**RECQL – ATP-dependent DNA helicase, Equus caballus**

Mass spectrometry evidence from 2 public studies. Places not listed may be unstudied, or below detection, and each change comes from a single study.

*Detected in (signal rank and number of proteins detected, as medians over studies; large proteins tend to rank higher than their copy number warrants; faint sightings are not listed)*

superficial digital flexor tendon [rank 1600 of 4600 (1 study)]
common digital extensor tendon [rank 1500 of 3800 (1 study)]
deep digital flexor tendon [rank 1500 of 3900 (1 study)]
articular cartilage [rank 1800 of 3000 (1 study)]